STIP1 (Stress induced phosphoprotein 1), Canis lupus

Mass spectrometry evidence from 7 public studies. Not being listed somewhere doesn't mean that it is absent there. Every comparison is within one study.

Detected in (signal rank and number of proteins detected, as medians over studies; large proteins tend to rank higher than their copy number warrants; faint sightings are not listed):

- SI-6 cells (Canis lupus familiaris with Influenza A virus) | no. 97 of 1300 (1 study)
- MDCK cells (Canis lupus familiaris with Influenza A virus) | no. 110 of 1300 (1 study)
- endothelial colony-forming cells | no. 410 of 7200 (1 study)
- mammary tumor | no. 580 of 2000 (1 study)

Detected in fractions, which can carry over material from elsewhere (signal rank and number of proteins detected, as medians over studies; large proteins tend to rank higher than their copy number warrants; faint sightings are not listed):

- adipose-derived mesenchymal stem cells, culture medium | no. 77 of 400 (1 study)
- duodenum, mucus | no. 440 of 3300 (1 study)
- jejunum, mucus | no. 660 of 3500 (1 study)
- proximal colon, mucus | no. 770 of 3200 (1 study)
- distal colon, mucus | no. 1000 of 3600 (1 study)

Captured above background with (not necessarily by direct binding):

- Pals1-APEX2-EGFP with H2O2 (0 min) vs no-peroxide control, in streptavidin pull-downs of APEX2 proximity-labelled proteins from MDCK-II cells: 25x (n=3)

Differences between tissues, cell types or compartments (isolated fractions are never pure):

- SEC fraction 3 vs SEC fraction 5, in pooled cerebrospinal fluid from dogs: 6.1x higher (n=3)